**Kinectin 1 (KTN1), Sus scrofa**

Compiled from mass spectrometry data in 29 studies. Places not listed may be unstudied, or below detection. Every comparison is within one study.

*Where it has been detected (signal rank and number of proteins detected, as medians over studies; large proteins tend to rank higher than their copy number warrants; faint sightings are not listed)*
- endometrium	#120 of 5100 (1 study)
- anterior pituitary cells	#290 of 6400 (1 study)
- left atrium	#310 of 5200 (1 study)
- left ventricle	#330 of 5000 (1 study)
- granulosa cells	#280 of 3700 (2 studies, 100 to 460)
- right atrium	#370 of 5200 (1 study)
- right ventricle	#410 of 5000 (1 study)
- pituitary gland	#470 of 6400 (1 study)
- ileum	#510 of 3300 (1 study)
- cecum	#570 of 3500 (1 study)
- pancreatic ductal organoids	#880 of 8300 (1 study)
- lung upper lobe	#540 of 2900 (1 study)
- lung lower lobe	#580 of 3200 (1 study)
- stomach pylorus	#580 of 3000 (1 study)
- distal colon	#610 of 3200 (1 study)
- jejunum	#680 of 3500 (1 study)
- skeletal muscle	#330 of 780 (1 study)
- kidney	#720 of 3300 (1 study)
- cerebral cortex	#860 of 4600 (1 study)
- stomach fundus	#690 of 2400 (1 study)
- peripheral blood mononuclear cells	#760 of 2800 (1 study)
- liver	#930 of 3700 (2 studies, 840 to 1000)
- duodenum	#900 of 3500 (1 study)
- proximal colon	#930 of 3500 (1 study)
- caudate nucleus	#1200 of 5100 (1 study)
- glomerulus	#600 of 1400 (1 study)
- pancreas	#1300 of 6500 (2 studies, 1300 to 1400)
- IPEC-J2 cells	#780 of 2000 (1 study)
- fermented sausage (Sus scrofa with Lactococcus lactis)	#800 of 1900 (1 study)
- airway leukocytes	#900 of 2400 (1 study)
- lung	#1200 of 4600 (1 study)
- jejunum	#700 of 1300 (1 study)
- IPEC-J2 cells (Sus scrofa with Salmonella enterica)	#880 of 2100 (1 study)
- jejunum (Sus scrofa domesticus with Porcine epidemic diarrhea virus)	#740 of 1300 (1 study)
- lung	#1400 of 4200 (2 studies, 810 to 1900)
- longissimus dorsi muscle	#1600 of 5100 (1 study)
- vocal fold	#990 of 1600 (1 study)
- skeletal muscle	#1600 of 3000 (1 study)
- artery	#1300 of 2100 (1 study)
- breast	#1400 of 2200 (1 study)
- heart left ventricle	#1900 of 3500 (1 study)